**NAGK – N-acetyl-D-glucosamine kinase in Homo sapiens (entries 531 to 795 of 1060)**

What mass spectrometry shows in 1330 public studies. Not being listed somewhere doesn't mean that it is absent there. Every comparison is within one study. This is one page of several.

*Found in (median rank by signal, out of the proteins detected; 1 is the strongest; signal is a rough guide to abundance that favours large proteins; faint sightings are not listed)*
- umbilical cord blood	rank 1100 of 2200 (1 study)
- Panc 10.05 cells	rank 1800 of 5500 (1 study)
- SK-HEP-1 cells	rank 1500 of 3600 (1 study)
- occipital cortex	rank 1500 of 3800 (1 study)
- cultured cancer cells	rank 2200 of 8300 (1 study)
- H4 neuroglioma cells	rank 1400 of 3500 (1 study)
- fibroblasts (Homo sapiens with Murine respirovirus)	rank 2100 of 7300 (1 study)
- cortical neurons	rank 1100 of 2200 (1 study)
- skeletal muscle	rank 1300 of 2700 (11 studies, middle half 1100 to 1500)
- C-28/I2 cells	rank 1500 of 3800 (1 study)
- OPM-2 cells	rank 2200 of 8100 (1 study)
- pleura	rank 1800 of 5500 (1 study)
- A-498 cells	rank 1800 of 5300 (2 studies, 1400 to 2200)
- A549 cells (Homo sapiens with Simian adenovirus Y25 with Severe acute respiratory syndrome coronavirus 2)	rank 2000 of 6400 (1 study)
- Merkel cell carcinoma xenograft tumor (Homo sapiens with Mus musculus)	rank 2600 of 11000 (1 study)
- distal colon	rank 980 of 1600 (1 study)
- induced pluripotent stem cells	rank 2200 of 7700 (14 studies, middle half 1700 to 2700)
- bone marrow plasma cells	rank 1700 of 4900 (2 studies, 1700 to 1800)
- BT40 cells	rank 1700 of 4600 (1 study)
- telencephalic organoids	rank 1900 of 5900 (1 study)
- T cells	rank 1500 of 3700 (7 studies, 900 to 1800)
- parietal cortex	rank 1500 of 3700 (1 study)
- bile duct	rank 1700 of 4600 (1 study)
- RPTEC/TERT1 cells	rank 1400 of 3300 (2 studies, 1400 to 1500)
- HSB-2 cells	rank 1400 of 3300 (1 study)
- A431 cells	rank 1700 of 4400 (3 studies, 1300 to 4500)
- CD8+ T cell clones	rank 1300 of 2800 (1 study)
- KARPAS-45 cells	rank 1500 of 3400 (1 study)
- OVSAHO cells	rank 1800 of 5000 (1 study)
- keratinocytes	rank 1600 of 4000 (5 studies, 470 to 1700)
- Caco-2 cells	rank 1800 of 4900 (6 studies, 1100 to 2000)
- SNU-C5 cells (Homo sapiens with Escherichia coli)	rank 2400 of 9100 (1 study)
- ascending colon	rank 1200 of 2300 (1 study)
- neural stem cells	rank 2300 of 8400 (2 studies, 1400 to 3200)
- cerebellum	rank 1600 of 3700 (5 studies, 1300 to 1900)
- LOUCY cells	rank 1500 of 3600 (1 study)
- AGS cells	rank 1800 of 5300 (3 studies, 1300 to 1900)
- K029A cells	rank 2100 of 6600 (1 study)
- iPSC-derived cardiac cells	rank 2100 of 6800 (1 study)
- MO3.13 cells	rank 1300 of 2400 (2 studies, 1100 to 1400)
- LP-1 cells	rank 2300 of 8100 (1 study)
- kidney organoids	rank 1600 of 3800 (2 studies)
- Calu-3 cells	rank 2200 of 7400 (2 studies, 1600 to 2900)
- bladder cancer cell lines	rank 1800 of 4900 (1 study)
- Hep3B2.1-7 cells	rank 2100 of 6600 (1 study)
- amnion	rank 1200 of 2100 (1 study)
- pluripotent stem cells	rank 2000 of 5600 (1 study)
- RKO cells	rank 1900 of 5200 (9 studies, middle half 1800 to 2400)
- proximal colon	rank 1000 of 1600 (1 study)
- bone marrow reticulocytes	rank 1100 of 1700 (1 study)
- A549-hACE2 cells	rank 2200 of 6700 (1 study)
- pancreatic ductal adenocarcinoma xenograft (Homo sapiens with Mus musculus)	rank 1400 of 2800 (1 study)
- liver spheroids	rank 2000 of 5900 (1 study)
- A375 cells	rank 2100 of 6100 (11 studies, middle half 1800 to 2900)
- RPMI-8226 cells	rank 2100 of 6200 (2 studies, 2000 to 2200)
- A549-hACE2 cells (Homo sapiens with Severe acute respiratory syndrome coronavirus 2)	rank 2200 of 6700 (1 study)
- mesangial cells	rank 2200 of 6800 (1 study)
- Ewing sarcoma xenograft tumors (Homo sapiens with Mus musculus)	rank 2000 of 5600 (1 study)
- dorsolateral prefrontal cortex	rank 1400 of 2800 (1 study)
- HMC3 cells	rank 2400 of 8100 (2 studies, 1300 to 3500)
- UM-UC-3 cells	rank 1700 of 4100 (2 studies, 1700 to 1800)
- H441 cells	rank 2400 of 7700 (2 studies, 1900 to 2900)
- HT-29 cells	rank 2600 of 9100 (3 studies, 1000 to 2900)
- ABC-1 cells	rank 1500 of 3300 (1 study)
- IGROV1 cells	rank 1900 of 5200 (1 study)
- HPB-ALL cells	rank 1500 of 3200 (1 study)
- SNU-C5 cells	rank 2400 of 8000 (1 study)
- SQ20B cells	rank 1500 of 3200 (1 study)
- activated CD4+ T cells	rank 1600 of 3400 (1 study)
- SK-N-SH cells (Homo sapiens with West Nile virus)	rank 1500 of 3200 (1 study)
- MDA-MB-436 cells	rank 1100 of 1600 (1 study)
- Caco-2 cells (Homo sapiens with Severe acute respiratory syndrome coronavirus 2)	rank 1900 of 5100 (4 studies, 1400 to 3000)
- MCF10A cells	rank 2200 of 6300 (7 studies, 1500 to 4100)
- osteosarcoma cells	rank 2300 of 7100 (1 study)
- OVCAR-8 cells	rank 2200 of 6300 (2 studies, 2000 to 2400)
- sensorimotor cortex	rank 1500 of 3200 (1 study)
- LS1034 cells	rank 2400 of 7900 (1 study)
- Huh1 cells	rank 2100 of 5900 (2 studies, 1900 to 2300)
- acute myeloid leukemia cells	rank 1800 of 4300 (1 study)
- MDA-MB-231 cells	rank 1900 of 4700 (35 studies, middle half 1500 to 2600)
- colorectal cancer organoids	rank 2200 of 6300 (2 studies, 1700 to 2700)
- SUP-T1 cells	rank 1500 of 3100 (1 study)
- uterine fluid	rank 1400 of 2400 (1 study)
- T2 cells	rank 1900 of 4700 (1 study)
- MOLM-13 cells	rank 2100 of 5800 (3 studies, 1500 to 2900)
- SEM cells	rank 2500 of 8100 (1 study)
- HEK293A cells	rank 1800 of 4400 (1 study)
- T24 cells	rank 1500 of 3000 (3 studies, 1000 to 1600)
- placental villi	rank 1600 of 3200 (1 study)
- pericytes (Homo sapiens with Human immunodeficiency virus 1 with Severe acute respiratory syndrome coronavirus 2)	rank 2300 of 6500 (1 study)
- HPAF-II cells	rank 1500 of 2700 (3 studies, 1100 to 1600)
- SK-BR-3 cells	rank 2100 of 5700 (2 studies, 1900 to 2300)
- blastocyst	rank 2100 of 5800 (1 study)
- Huh-7 Lunet cells	rank 1500 of 2700 (1 study)
- SH-SY5Y cells	rank 2400 of 7500 (12 studies, middle half 1700 to 3100)
- HepG2 cells	rank 2300 of 6700 (17 studies, middle half 2000 to 2800)
- testis	rank 2100 of 5700 (1 study)
- LNCaP cells	rank 2200 of 6300 (4 studies, 1600 to 2600)
- glomerulus	rank 1200 of 1900 (3 studies, 1100 to 1700)
- SW1463 cells	rank 2600 of 8600 (1 study)
- Caki-2 cells	rank 1600 of 3300 (1 study)
- ACHN cells	rank 1700 of 3400 (1 study)
- MEG-01 cells	rank 2400 of 7300 (2 studies, 1700 to 3200)
- Capan-2 cells	rank 1700 of 3700 (2 studies, 1600 to 1900)
- A549-ACE2 cells (Homo sapiens with Severe acute respiratory syndrome-related coronavirus)	rank 2200 of 5700 (1 study)
- astrocytes (Homo sapiens with Severe acute respiratory syndrome coronavirus 2)	rank 2100 of 5600 (1 study)
- NCI-H1568 cells	rank 2400 of 7200 (1 study)
- pericytes (Homo sapiens with Severe acute respiratory syndrome coronavirus 2)	rank 2300 of 6500 (1 study)
- TEX cells	rank 2400 of 6800 (1 study)
- colon cancer cells	rank 2300 of 6100 (1 study)
- LPS141 cells	rank 2400 of 6600 (1 study)
- renal proximal tubular epithelial cells (Homo sapiens with BK polyomavirus)	rank 2500 of 7500 (1 study)
- SK-N-SH cells (Homo sapiens with Japanese encephalitis virus)	rank 1700 of 3200 (1 study)
- epithelial cells	rank 1600 of 2900 (1 study)
- right atrial appendage	rank 1800 of 3900 (1 study)
- placental villi (Homo sapiens with Zika virus)	rank 1700 of 3200 (1 study)
- hepatocytes	rank 1700 of 3500 (7 studies, 1600 to 3000)
- HEK293 cells	rank 2400 of 6800 (36 studies, middle half 1700 to 3000)
- CHME3 cells	rank 1800 of 3800 (1 study)
- SCC13 cells	rank 1900 of 4400 (1 study)
- PANC-1 and stellate cell co-culture	rank 1300 of 2000 (1 study)
- luminal progenitor cells	rank 2300 of 5800 (1 study)
- stem cell-derived cerebral organoids	rank 2200 of 5600 (1 study)
- HSMM-C3 cells	rank 1900 of 4100 (1 study)
- bile	rank 1400 of 2000 (2 studies, 1300 to 1400)
- Hs 766T cells	rank 1600 of 2700 (1 study)
- skull bone marrow	rank 2000 of 4300 (1 study)
- SK-MEL-2 cells	rank 2400 of 6600 (1 study)
- KM12SM cells	rank 2500 of 6700 (1 study)
- A375R cells	rank 2300 of 5600 (1 study)
- SK-N-SH cells	rank 1700 of 3300 (1 study)
- U1 cells (Homo sapiens with Human immunodeficiency virus 1)	rank 2400 of 6400 (1 study)
- prostate cancer cells	rank 2800 of 8400 (2 studies, 2100 to 3500)
- KG-1 cells	rank 2400 of 6000 (1 study)
- PEER cells	rank 1800 of 3400 (1 study)
- glioblastoma stem cells	rank 1800 of 3400 (1 study)
- PL45 cells	rank 1500 of 2500 (1 study)
- HEL cells	rank 2300 of 5500 (1 study)
- SK-N-SH cells (Homo sapiens with Severe acute respiratory syndrome coronavirus 2)	rank 2100 of 4600 (1 study)
- hepatocyte spheroids	rank 1700 of 3200 (3 studies, 1600 to 2000)
- Ishikawa cells	rank 2300 of 5400 (2 studies, 1900 to 2600)
- 786-O cells	rank 1400 of 2200 (1 study)
- KYSE-270 cells	rank 2900 of 8300 (1 study)
- renal proximal tubular epithelial cells	rank 2700 of 7500 (1 study)
- HT-1080 cells	rank 2200 of 5000 (5 studies, 1400 to 3100)
- HepaRG cells	rank 1500 of 2300 (2 studies, 1500 to 1600)
- EBC-1 cells	rank 2700 of 7100 (1 study)
- MIA PaCa-2 cells	rank 2500 of 6100 (9 studies, middle half 2200 to 3000)
- WPMY-1 cells	rank 1800 of 3100 (1 study)
- pancreatic cancer cells	rank 2700 of 7000 (2 studies, 2600 to 2800)
- Caki-1 cells	rank 1700 of 2800 (2 studies, 1500 to 1800)
- VCaP cells	rank 2500 of 6300 (2 studies, 2400 to 2700)
- A1847 cells	rank 2100 of 4400 (1 study)
- ES-2 cells	rank 2200 of 4800 (1 study)
- EOL-1 cells	rank 2500 of 5900 (1 study)
- HBEC3-KT cells	rank 2200 of 4600 (1 study)
- tumor pericytes	rank 2400 of 5600 (1 study)
- U937 cells	rank 2400 of 5400 (6 studies, 1400 to 3200)
- H9 embryonic stem cells	rank 2200 of 4600 (1 study)
- Huh7 cells (Homo sapiens with MERS coronavirus)	rank 2700 of 6900 (1 study)
- HLE-B3 cells	rank 2200 of 4600 (1 study)
- LN-18 cells	rank 1600 of 2300 (1 study)
- Kasumi-1 cells	rank 2200 of 4500 (3 studies, 1500 to 2400)
- SK-N-BE(2) cells	rank 2700 of 6600 (2 studies, 2400 to 3000)
- KG-1a cells	rank 2600 of 6000 (1 study)
- jejunal enteroids	rank 2700 of 6700 (1 study)
- HPDE cells	rank 1700 of 2500 (1 study)
- CFPAC-1 cells	rank 1600 of 2300 (1 study)
- astrocytes (Homo sapiens with Human immunodeficiency virus 1 with Severe acute respiratory syndrome coronavirus 2)	rank 2500 of 5600 (1 study)
- SW480 and SW620 cells	rank 2000 of 3700 (1 study)
- SW620 cells	rank 2800 of 6800 (3 studies, 1600 to 2900)
- HEK293T cells	rank 2600 of 6000 (28 studies, middle half 1800 to 3000)
- A549-ACE2 cells (Homo sapiens with Severe acute respiratory syndrome coronavirus 2)	rank 2500 of 5700 (3 studies, 2100 to 3000)
- CCRF-CEM cells	rank 2000 of 3600 (1 study)
- thymus	rank 1900 of 3100 (1 study)
- fibroblasts (Homo sapiens with Human betaherpesvirus 5)	rank 2800 of 6900 (1 study)
- LN-229 cells	rank 1800 of 2900 (1 study)
- OE33 cells	rank 2300 of 4600 (2 studies, 2100 to 2500)
- 143B cells	rank 2300 of 4500 (1 study)
- SiHa cells (Homo sapiens with Human papillomavirus type 16)	rank 2100 of 3900 (1 study)
- OKF6/TERT1 cells	rank 2200 of 4100 (1 study)
- gastric cancer cell lines	rank 3000 of 7500 (1 study)
- GP2d cells	rank 2700 of 6200 (1 study)
- intrahepatic cholangiocarcinoma cell lines	rank 1800 of 2700 (1 study)
- pheochromocytoma cells	rank 2100 of 3600 (1 study)
- motor cortex	rank 1900 of 3000 (1 study)
- embryonic stem cells	rank 2900 of 7200 (5 studies, 2300 to 4600)
- HK-2 cells (Homo sapiens with Severe acute respiratory syndrome coronavirus 2)	rank 2300 of 4300 (1 study)
- A549-ACE2 cells	rank 2600 of 5700 (3 studies, 2100 to 3100)
- 293T cells	rank 3000 of 7600 (1 study)
- PC-3 and PC-3M cells	rank 1800 of 2600 (1 study)
- iPS cells	rank 2300 of 4300 (3 studies, 1300 to 2700)
- OCI-Ly1 cells	rank 3100 of 7900 (1 study)
- NCI-H23 cells	rank 2700 of 6100 (2 studies, 1500 to 4000)
- 293T cells (Homo sapiens with Severe acute respiratory syndrome coronavirus 2)	rank 3100 of 7600 (1 study)
- Huh7 cells (Homo sapiens with SARS coronavirus)	rank 2800 of 6500 (1 study)
- ML-2 cells	rank 2700 of 5800 (1 study)
- LNCaP AI cells	rank 2900 of 6700 (1 study)
- PEO1 cells	rank 2800 of 6300 (1 study)
- MCF7 and T47D cells	rank 3100 of 7400 (1 study)
- iPSC-derived cardioids	rank 2400 of 4600 (1 study)
- NALM-6 cells	rank 3200 of 8100 (1 study)
- NCI-H838 cells	rank 2000 of 3100 (1 study)
- MDA-MB-231-LM2 cells	rank 2700 of 5600 (1 study)
- giant cell tumor of bone cells	rank 3100 of 7000 (1 study)
- ALL-SIL cells	rank 2100 of 3300 (1 study)
- HCT116 cells	rank 3000 of 6500 (20 studies, middle half 2400 to 3500)
- H460 cells	rank 3000 of 6500 (1 study)
- Huh7 cells (Homo sapiens with Severe acute respiratory syndrome coronavirus 2)	rank 2800 of 5900 (2 studies, 2600 to 3100)
- H1975 cells	rank 2000 of 3000 (1 study)
- SKM-1 cells	rank 2900 of 6000 (1 study)
- enteroids	rank 3000 of 6300 (1 study)
- cancer cell lines	rank 3100 of 6900 (2 studies, 1800 to 4500)
- VL-17A cells	rank 2900 of 6100 (1 study)
- SUM159PT cells	rank 2800 of 5600 (5 studies, 2200 to 4500)
- urothelial cells (Homo sapiens with BK polyomavirus)	rank 3300 of 7500 (1 study)
- RS4;11 cells	rank 2900 of 5800 (1 study)
- JJN-3 cells	rank 3500 of 8400 (1 study)
- Flp-In 293 cells	rank 3300 of 7700 (1 study)
- iPSC-derived midbrain progenitor cells	rank 3100 of 6700 (1 study)
- MOLT-16 cells	rank 2200 of 3400 (1 study)
- THP-1 cells (Homo sapiens with Semliki Forest virus)	rank 2700 of 4900 (1 study)
- iPSC-derived cardiomyocyte differentiation culture	rank 2500 of 4400 (1 study)
- urothelial cells	rank 3300 of 7500 (1 study)
- T-REx-293 cells	rank 3200 of 7100 (2 studies, 2500 to 3900)
- PL-21 cells	rank 2900 of 5700 (1 study)
- THP-1 cells	rank 3000 of 5900 (13 studies, middle half 2100 to 3300)
- HaCaT cells (Homo sapiens with Human alphaherpesvirus 1)	rank 3200 of 6600 (1 study)
- SCaBER cells	rank 2900 of 5400 (1 study)
- diffuse intrinsic pontine glioma cells	rank 2200 of 3300 (1 study)
- SK-N-BE(2) cells (Homo sapiens with Human alphaherpesvirus 3)	rank 2900 of 5600 (1 study)
- SET-2 cells	rank 3000 of 5900 (1 study)
- HAP1 cells	rank 3300 of 7200 (8 studies, middle half 3200 to 3800)
- MV4-11 cells	rank 3400 of 7400 (3 studies, 2900 to 3400)
- PLB-985 cells	rank 3000 of 5900 (1 study)
- Expi293F cells	rank 2300 of 3400 (1 study)
- low-grade serous ovarian carcinoma cell lines	rank 2900 of 5500 (1 study)
- HepAD38 cells	rank 2600 of 4400 (1 study)
- A549 cells (Homo sapiens with Human adenovirus C serotype 5)	rank 3000 of 5600 (1 study)
- UT-7 cells	rank 3100 of 5900 (1 study)
- P12-ICHIKAWA cells	rank 2300 of 3300 (1 study)
- HK-2 cells	rank 2700 of 4600 (2 studies, 2700 to 2800)
- intestinal epithelial cell monolayers	rank 3000 of 5500 (1 study)
- KMS-34 cells	rank 2700 of 4700 (1 study)
- embryoid bodies	rank 3400 of 7200 (1 study)
- jejunal enterocytes	rank 3200 of 6200 (1 study)
- intestinal organoid monolayers (Homo sapiens with microbial community)	rank 3300 of 6300 (1 study)
- Flp-In T-REx 293 cells	rank 3800 of 8300 (1 study)
- K562 cells	rank 3500 of 7000 (14 studies, middle half 3000 to 3700)
- KM12L4a cells	rank 3200 of 5600 (1 study)
- patient-derived glioblastoma cells	rank 2700 of 4100 (1 study)
- induced hepatocytes	rank 3200 of 5900 (1 study)
- Mast97 cells	rank 4000 of 8700 (1 study)
- Mono-Mac-6 cells	rank 3300 of 6000 (1 study)
- LS174T cells	rank 3300 of 6000 (1 study)
- OCI-AML3 cells	rank 3300 of 6000 (1 study)
- Huh7 xenograft tumor (Homo sapiens with Mus musculus)	rank 2800 of 4400 (1 study)
- KM12 cells	rank 3200 of 5500 (2 studies, 2800 to 3700)
- MUTZ-3 cells	rank 2800 of 4200 (1 study)
- HEL92.1.7 cells	rank 3400 of 5800 (1 study)
- cervical squamous cell carcinoma cells	rank 3500 of 6300 (1 study)
- OV231 cells	rank 3800 of 7200 (1 study)
- HL-60 cells	rank 3100 of 4800 (2 studies, 2300 to 3800)
- cultured breast cell line	rank 3700 of 6900 (1 study)
- ME-1 cells	rank 3400 of 5800 (1 study)